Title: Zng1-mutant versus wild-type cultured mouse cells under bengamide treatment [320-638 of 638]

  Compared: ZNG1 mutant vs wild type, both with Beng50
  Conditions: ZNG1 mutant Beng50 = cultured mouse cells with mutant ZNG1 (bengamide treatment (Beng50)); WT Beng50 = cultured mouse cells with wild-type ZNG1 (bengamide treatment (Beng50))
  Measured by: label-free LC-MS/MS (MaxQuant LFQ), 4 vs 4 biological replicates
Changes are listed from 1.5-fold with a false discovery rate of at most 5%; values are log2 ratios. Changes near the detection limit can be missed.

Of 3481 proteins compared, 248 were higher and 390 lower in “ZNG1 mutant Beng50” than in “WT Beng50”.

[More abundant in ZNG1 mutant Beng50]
gene	protein name	log2 ratio
Esyt2	Extended synaptotagmin-2	+0.7
Actr5	Actin-related protein 5	+0.7
Bax	Apoptosis regulator BAX	+0.7
Lnpep	Leucyl-cystinyl aminopeptidase	+0.7
Alg2	Alpha-1,3/1,6-mannosyltransferase ALG2	+0.7
Gtf3c4	General transcription factor 3C polypeptide 4	+0.7
Ada	Adenosine deaminase	+0.7
Mecr	Enoyl-[acyl-carrier-protein] reductase, mitochondrial	+0.7
P4ha1	Prolyl 4-hydroxylase subunit alpha-1	+0.7
Pafah1b1	Platelet-activating factor acetylhydrolase IB subunit beta	+0.7
Gnpnat1	Glucosamine 6-phosphate N-acetyltransferase	+0.7
Dhx40	Probable ATP-dependent RNA helicase DHX40	+0.7
Mydgf	Myeloid-derived growth factor	+0.7
Echdc2	Enoyl-CoA hydratase domain-containing protein 2, mitochondrial	+0.7
Dhrs7	Dehydrogenase/reductase SDR family member 7	+0.7
Tpt1	Translationally-controlled tumor protein	+0.7
Ctnnbl1	Beta-catenin-like protein 1	+0.7
Epha2	Ephrin type-A receptor 2	+0.7
Hspa5	Endoplasmic reticulum chaperone BiP	+0.7
Prkar2b	cAMP-dependent protein kinase type II-beta regulatory subunit	+0.7
Faf1	FAS-associated factor 1	+0.7
Prpf6	Pre-mRNA-processing factor 6	+0.7
Ndufb7	NADH dehydrogenase [ubiquinone] 1 beta subcomplex subunit 7	+0.7
Gorasp2	Golgi reassembly-stacking protein 2	+0.7
Fbxo2	F-box only protein 2	+0.7
Ctsd	Cathepsin D	+0.7
Cmas	N-acylneuraminate cytidylyltransferase	+0.7
Ythdf1	YTH domain-containing family protein 1	+0.7
Tiprl	TIP41-like protein	+0.7
Rbms1	RNA-binding motif, single-stranded-interacting protein 1	+0.7
Rap1b	Ras-related protein Rap-1b	+0.7
Ggcx	Vitamin K-dependent gamma-carboxylase	+0.7
Pspc1	Paraspeckle component 1	+0.7
Dcxr	L-xylulose reductase	+0.7
Xpnpep1	Xaa-Pro aminopeptidase 1	+0.7
Atp6v1a	V-type proton ATPase catalytic subunit A	+0.7
Phf6	PHD finger protein 6	+0.7
Ubxn7	UBX domain-containing protein 7	+0.7
Dnajb4	DnaJ homolog subfamily B member 4	+0.7
Igfbp7	Insulin-like growth factor-binding protein 7	+0.7
Dlat	Dihydrolipoyllysine-residue acetyltransferase component of pyruvate dehydrogenase complex, mitochondrial	+0.7
Ddx46	Probable ATP-dependent RNA helicase DDX46	+0.6
Trmt10c	tRNA methyltransferase 10 homolog C	+0.6
Rrp1	Ribosomal RNA processing protein 1 homolog A	+0.6
Dhx15	ATP-dependent RNA helicase DHX15	+0.6
Arfgef2	Brefeldin A-inhibited guanine nucleotide-exchange protein 2	+0.6
Plpbp	Pyridoxal phosphate homeostasis protein	+0.6
Ncbp1	Nuclear cap-binding protein subunit 1	+0.6
Ddx27	Probable ATP-dependent RNA helicase DDX27	+0.6
Afap1l2	Actin filament-associated protein 1-like 2	+0.6
Arf5	ADP-ribosylation factor 5	+0.6
Actr3	Actin-related protein 3	+0.6
Sec61a1	Protein transport protein Sec61 subunit alpha isoform 1	+0.6
Slc25a3	Solute carrier family 25 member 3	+0.6
Skic8	Superkiller complex protein 8	+0.6
Zmpste24	CAAX prenyl protease 1 homolog	+0.6
Psap	Prosaposin	+0.6
Snrnp70	U1 small nuclear ribonucleoprotein 70 kDa	+0.6
Stt3a	Dolichyl-diphosphooligosaccharide--protein glycosyltransferase subunit STT3A	+0.6
Arfgap1	ADP-ribosylation factor GTPase-activating protein 1	+0.6
Ttc1	Tetratricopeptide repeat protein 1	+0.6
Vdac2	Non-selective voltage-gated ion channel VDAC2	+0.6
Cryab	Alpha-crystallin B chain	+0.6
Psmb7	Proteasome subunit beta type-7	+0.6
Taldo1	Transaldolase	+0.6
Fh	Fumarate hydratase, mitochondrial	+0.6
Tbc1d15	TBC1 domain family member 15	+0.6
Enpp5	Ectonucleotide pyrophosphatase/phosphodiesterase family member 5	+0.6
Psmb6	Proteasome subunit beta type-6	+0.6
Mtx2	Metaxin-2	+0.6
Gnas	Guanine nucleotide-binding protein G(s) subunit alpha isoforms short	+0.6
Pde12	2',5'-phosphodiesterase 12	+0.6
Ddx41	Probable ATP-dependent RNA helicase DDX41	+0.6
Psmb5	Proteasome subunit beta type-5	+0.6
Dlgap4	Disks large-associated protein 4	+0.6
Bin1	Myc box-dependent-interacting protein 1	+0.6
Rab1a	Ras-related protein Rab-1A	+0.6
Pgm3	Phosphoacetylglucosamine mutase	+0.6
Gsta3	Glutathione S-transferase A3	+0.6
Acadsb	Short/branched chain specific acyl-CoA dehydrogenase, mitochondrial	+0.6
Txnrd1	Thioredoxin reductase 1, cytoplasmic	+0.6
Dhx33	ATP-dependent RNA helicase DHX33	+0.6
Spty2d1	Protein SPT2 homolog	+0.6
Pdhb	Pyruvate dehydrogenase E1 component subunit beta, mitochondrial	+0.6
Sec23ip	SEC23-interacting protein	+0.6
Srsf7	Serine/arginine-rich splicing factor 7	+0.6
Psma2	Proteasome subunit alpha type-2	+0.6
Cul2	Cullin-2	+0.6
Utp14a	U3 small nucleolar RNA-associated protein 14 homolog A	+0.6
Alad	Delta-aminolevulinic acid dehydratase	+0.6
Erp44	Endoplasmic reticulum resident protein 44	+0.6
Ogfod1	Prolyl 3-hydroxylase OGFOD1	+0.6
Psma3	Proteasome subunit alpha type-3	+0.6
Anxa8	Annexin A8	+0.6
Bclaf1	Bcl-2-associated transcription factor 1	+0.6
Prpf3	U4/U6 small nuclear ribonucleoprotein Prp3	+0.6
Cox4i1	Cytochrome c oxidase subunit 4 isoform 1, mitochondrial	+0.6

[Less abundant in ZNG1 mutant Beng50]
gene	name	log2 ratio
Rpl23	Large ribosomal subunit protein uL14	-1.0
Slc4a7	Sodium bicarbonate cotransporter 3	-1.0
Snap47	Synaptosomal-associated protein 47	-1.0
Carmil1	F-actin-uncapping protein LRRC16A	-0.9
Rps27l	Small ribosomal subunit protein eS27-like	-0.9
Polr1d	DNA-directed RNA polymerases I and III subunit RPAC2	-0.9
Chp1	Calcineurin B homologous protein 1	-0.9
Palld	Palladin	-0.9
Rpl10/Rpl10l	Large ribosomal subunit protein uL16	-0.9
Smarcad1	SWI/SNF-related matrix-associated actin-dependent regulator of chromatin subfamily A containing DEAD/H box 1	-0.9
Pus1	Pseudouridylate synthase 1 homolog	-0.9
Vwa5a	von Willebrand factor A domain-containing protein 5A	-0.9
Rpl23a	Large ribosomal subunit protein uL23	-0.9
Dnaja2	DnaJ homolog subfamily A member 2	-0.9
Pcbp2	Poly(rC)-binding protein 2	-0.9
Papola	Poly(A) polymerase alpha	-0.9
Aspa	Aspartoacylase	-0.9
Fads2	Acyl-CoA 6-desaturase	-0.9
Rps3	Small ribosomal subunit protein uS3	-0.9
Htra2	Serine protease HTRA2, mitochondrial	-0.9
Txndc9	Thioredoxin domain-containing protein 9	-0.9
Rpl18a	Large ribosomal subunit protein eL20	-0.9
Tor2a	Torsin-2A	-0.9
Erh	Enhancer of rudimentary homolog	-0.9
Dynll2	Dynein light chain 2, cytoplasmic	-0.9
Rps9	Small ribosomal subunit protein uS4	-0.9
Bcam	Basal cell adhesion molecule	-0.9
Trap1	Heat shock protein 75 kDa, mitochondrial	-0.9
Hdlbp	Vigilin	-0.9
Anapc1	Anaphase-promoting complex subunit 1	-0.9
Plcb3	1-phosphatidylinositol 4,5-bisphosphate phosphodiesterase beta-3	-0.9
Uchl1	Ubiquitin carboxyl-terminal hydrolase isozyme L1	-0.9
Ppp1r14b	Protein phosphatase 1 regulatory subunit 14B	-0.9
Rps20	Small ribosomal subunit protein uS10	-0.9
Prune1	Exopolyphosphatase PRUNE1	-0.9
Rpl4	Large ribosomal subunit protein uL4	-0.9
Msto1	Protein misato homolog 1	-0.9
Coro1b	Coronin-1B	-0.9
Fabp5	Fatty acid-binding protein 5	-0.9
Tnfaip2	Tumor necrosis factor alpha-induced protein 2	-0.9
Elmo3	Engulfment and cell motility protein 3	-0.9
Grb7	Growth factor receptor-bound protein 7	-0.9
Rps14	Small ribosomal subunit protein uS11	-0.9
Rpl35a	Large ribosomal subunit protein eL33	-0.9
Chordc1	Cysteine and histidine-rich domain-containing protein 1	-0.9
Hsp90ab1	Heat shock protein HSP 90-beta	-0.9
Gak	Cyclin-G-associated kinase	-0.9
Gatad2a	Transcriptional repressor p66 alpha	-0.9
Atad3a	ATPase family AAA domain-containing protein 3A	-0.9
Cc2d1b	Coiled-coil and C2 domain-containing protein 1B	-0.8
Rpl13	Large ribosomal subunit protein eL13	-0.8
Ikbkg	NF-kappa-B essential modulator	-0.8
Rps4x	Small ribosomal subunit protein eS4	-0.8
Pum1	Pumilio homolog 1	-0.8
Gipc1	PDZ domain-containing protein GIPC1	-0.8
Rpl27	Large ribosomal subunit protein eL27	-0.8
Ppp4r3b	Serine/threonine-protein phosphatase 4 regulatory subunit 3B	-0.8
F11r	Junctional adhesion molecule A	-0.8
Cdk18	Cyclin-dependent kinase 18	-0.8
Tubgcp2	Gamma-tubulin complex component 2	-0.8
Sbds	Ribosome maturation protein SBDS	-0.8
Banf1	Barrier-to-autointegration factor	-0.8
Nedd4	E3 ubiquitin-protein ligase NEDD4	-0.8
Arhgef1	Rho guanine nucleotide exchange factor 1	-0.8
Rpl27a	Large ribosomal subunit protein uL15	-0.8
Nt5c3b	7-methylguanosine phosphate-specific 5'-nucleotidase	-0.8
Napa	Alpha-soluble NSF attachment protein	-0.8
Rdh11	Retinol dehydrogenase 11	-0.8
Dpysl2	Dihydropyrimidinase-related protein 2	-0.8
Rab3ip	Rab-3A-interacting protein	-0.8
Nolc1	Nucleolar and coiled-body phosphoprotein 1	-0.8
Kntc1	Kinetochore-associated protein 1	-0.8
Rpl12	Large ribosomal subunit protein uL11	-0.8
Riok2	Serine/threonine-protein kinase RIO2	-0.8
Scrib	Protein scribble homolog	-0.8
Czib	CXXC motif containing zinc binding protein	-0.8
Sqstm1	Sequestosome-1	-0.8
Mdn1	Midasin	-0.8
H6pd	GDH/6PGL endoplasmic bifunctional protein	-0.8
Tagln2	Transgelin-2	-0.8
Nfkb1	Nuclear factor NF-kappa-B p105 subunit	-0.8
Tpm4	Tropomyosin alpha-4 chain	-0.8
Pold2	DNA polymerase delta subunit 2	-0.8
Rap1gds1	Rap1 GTPase-GDP dissociation stimulator 1	-0.8
Jpt2	Jupiter microtubule associated homolog 2	-0.8
Sdcbp	Syntenin-1	-0.8
Tax1bp3	Tax1-binding protein 3	-0.8
Pdcd5	Programmed cell death protein 5	-0.8
Mrpl49	Large ribosomal subunit protein mL49	-0.8
Pgam5	Serine/threonine-protein phosphatase PGAM5, mitochondrial	-0.8
Serpinh1	Serpin H1	-0.8
Rack1	Small ribosomal subunit protein RACK1	-0.8
Ldha	L-lactate dehydrogenase A chain	-0.8
Aacs	Acetoacetyl-CoA synthetase	-0.8
Eif4g2	Eukaryotic translation initiation factor 4 gamma 2	-0.8
Ncln	BOS complex subunit NCLN	-0.8
Rpl38	Large ribosomal subunit protein eL38	-0.8
Nudcd3	NudC domain-containing protein 3	-0.8
Bcs1l	Mitochondrial chaperone BCS1	-0.8
Ech1	Delta(3,5)-Delta(2,4)-dienoyl-CoA isomerase, mitochondrial	-0.8
Smndc1	Survival of motor neuron-related-splicing factor 30	-0.8
Skp1	S-phase kinase-associated protein 1	-0.8
Fblim1	Filamin-binding LIM protein 1	-0.8
Trip6	Thyroid receptor-interacting protein 6	-0.8
Dcaf13	DDB1- and CUL4-associated factor 13	-0.8
Tom1l1	TOM1-like protein 1	-0.8
Myo18a	Unconventional myosin-XVIIIa	-0.8
Tpm3	Tropomyosin alpha-3 chain	-0.8
Derl2	Derlin-2	-0.8
Rpl7	Large ribosomal subunit protein uL30	-0.8
Capn1	Calpain-1 catalytic subunit	-0.8
Lrrc40	Leucine-rich repeat-containing protein 40	-0.7
Flna	Filamin-A	-0.7
Gosr1	Golgi SNAP receptor complex member 1	-0.7
Nomo1	BOS complex subunit NOMO1	-0.7
Rps2	Small ribosomal subunit protein uS5	-0.7
Gclm	Glutamate--cysteine ligase regulatory subunit	-0.7
Rpl3	Large ribosomal subunit protein uL3	-0.7
Rps15a	Small ribosomal subunit protein uS8	-0.7
Ciapin1	Anamorsin	-0.7
Plekhg3	Pleckstrin homology domain-containing family G member 3	-0.7
Dcaf8	DDB1- and CUL4-associated factor 8	-0.7
Cacybp	Calcyclin-binding protein	-0.7
Rps16	Small ribosomal subunit protein uS9	-0.7
Rpl13a	Large ribosomal subunit protein uL13	-0.7
Prim2	DNA primase large subunit	-0.7
Smarcc2	SWI/SNF complex subunit SMARCC2	-0.7
Eif4a1	Eukaryotic initiation factor 4A-I	-0.7
Sptlc2	Serine palmitoyltransferase 2	-0.7
Sptan1	Spectrin alpha chain, non-erythrocytic 1	-0.7
Flot2	Flotillin-2	-0.7
Atp6ap1	V-type proton ATPase subunit S1	-0.7
Skic2	Superkiller complex protein 2	-0.7
Rpl9	Large ribosomal subunit protein uL6	-0.7
LRWD1	Leucine-rich repeat and WD repeat-containing protein 1	-0.7
Pls1	Plastin-1	-0.7
Dus3l	tRNA-dihydrouridine(47) synthase [NAD(P)(+)]-like	-0.7
Eif2ak2	Interferon-induced, double-stranded RNA-activated protein kinase	-0.7
Ogt	UDP-N-acetylglucosamine--peptide N-acetylglucosaminyltransferase 110 kDa subunit	-0.7
Bsg	Basigin	-0.7
Tnpo2	Transportin-2	-0.7
Nectin2	Nectin-2	-0.7
Ints1	Integrator complex subunit 1	-0.7
Gmpr2	GMP reductase 2	-0.7
Acaca	Acetyl-CoA carboxylase 1	-0.7
Stxbp2	Syntaxin-binding protein 2	-0.7
Rps11	Small ribosomal subunit protein uS17	-0.7
Cers2	Ceramide synthase 2	-0.7
Erp29	Endoplasmic reticulum resident protein 29	-0.7
Anapc7	Anaphase-promoting complex subunit 7	-0.7
Abce1	ATP-binding cassette sub-family E member 1	-0.7
Sptbn1	Spectrin beta chain, non-erythrocytic 1	-0.7
Capn2	Calpain-2 catalytic subunit	-0.7
Ndufb10	NADH dehydrogenase [ubiquinone] 1 beta subcomplex subunit 10	-0.7
Sco2	Protein SCO2 homolog, mitochondrial	-0.7
Rplp0	Large ribosomal subunit protein uL10	-0.7
Fdps	Farnesyl pyrophosphate synthase	-0.7
Trim32	E3 ubiquitin-protein ligase TRIM32	-0.7
Rps8	Small ribosomal subunit protein eS8	-0.7
Rps27	Small ribosomal subunit protein eS27	-0.7
Rps13	Small ribosomal subunit protein uS15	-0.7
Btf3	Transcription factor BTF3	-0.7
Psme1	Proteasome activator complex subunit 1	-0.7
Ubap2	Ubiquitin-associated protein 2	-0.7
Hspb1	Heat shock protein beta-1	-0.7
Qki	KH domain-containing RNA-binding protein QKI	-0.7
Armc6	Armadillo repeat-containing protein 6	-0.7
Lamtor1	Ragulator complex protein LAMTOR1	-0.7
Cbx5	Chromobox protein homolog 5	-0.7
Cux1	Homeobox protein cut-like 1	-0.7
Hells	Lymphocyte-specific helicase	-0.7
Rpl18	Large ribosomal subunit protein eL18	-0.7
Wdhd1	WD repeat and HMG-box DNA-binding protein 1	-0.6
Cc2d1a	Coiled-coil and C2 domain-containing protein 1A	-0.6
Naa25	N-alpha-acetyltransferase 25, NatB auxiliary subunit	-0.6
Npm3	Nucleoplasmin-3	-0.6
Glyr1	Cytokine-like nuclear factor N-PAC	-0.6
Ppip5k2	Inositol hexakisphosphate and diphosphoinositol-pentakisphosphate kinase 2	-0.6
Smarce1	SWI/SNF-related matrix-associated actin-dependent regulator of chromatin subfamily E member 1	-0.6
Atp5me	ATP synthase F(0) complex subunit e, mitochondrial	-0.6
Rps6	Small ribosomal subunit protein eS6	-0.6
Ampd2	AMP deaminase 2	-0.6
Plscr1	Phospholipid scramblase 1	-0.6
Atad1	Outer mitochondrial transmembrane helix translocase	-0.6
Rps7	Small ribosomal subunit protein eS7	-0.6
Fryl	FRY like transcription coactivator	-0.6
Ctnna2	Catenin alpha-2	-0.6
Tradd	Tumor necrosis factor receptor type 1-associated DEATH domain protein	-0.6
Lgals1	Galectin-1	-0.6
Cnpy3	Protein canopy homolog 3	-0.6
Rps3a	Small ribosomal subunit protein eS1	-0.6
Actn4	Alpha-actinin-4	-0.6
Fen1	Flap endonuclease 1	-0.6
Lgmn	Legumain	-0.6
Ncapd2	Condensin complex subunit 1	-0.6
Dnaja1	DnaJ homolog subfamily A member 1	-0.6
Usp10	Ubiquitin carboxyl-terminal hydrolase 10	-0.6
Clic4	Chloride intracellular channel protein 4	-0.6
Smarca4	SWI/SNF-related matrix-associated actin-dependent regulator of chromatin subfamily A member 4	-0.6
Prxl2a	Peroxiredoxin-like 2A	-0.6
Ctbp2	C-terminal-binding protein 2	-0.6
Dynlrb1	Dynein light chain roadblock-type 1	-0.6
Fermt1	Fermitin family homolog 1	-0.6
Ube2s	Ubiquitin-conjugating enzyme E2 S	-0.6
Tbl3	Transducin beta-like protein 3	-0.6
Cpd	Carboxypeptidase D	-0.6
Anxa3	Annexin A3	-0.6
Trmt2a	tRNA (uracil-5-)-methyltransferase homolog A	-0.6
Rbm47	RNA-binding protein 47	-0.6
Pkp2	Plakophilin-2	-0.6
Lzic	Protein LZIC	-0.6
Numa1	Nuclear mitotic apparatus protein 1	-0.6
Stam	Signal transducing adapter molecule 1	-0.6
Ywhah	14-3-3 protein eta	-0.6
Lmnb2	Lamin-B2	-0.6
Tuba4a	Tubulin alpha-4A chain	-0.6
Parva	Alpha-parvin	-0.6
Nek7	Serine/threonine-protein kinase Nek7	-0.6
Uqcr10	Cytochrome b-c1 complex subunit 9	-0.6
Rbm19	Probable RNA-binding protein 19	-0.6
Ppp1cc	Serine/threonine-protein phosphatase PP1-gamma catalytic subunit	-0.6
Ube2h	Ubiquitin-conjugating enzyme E2 H	-0.6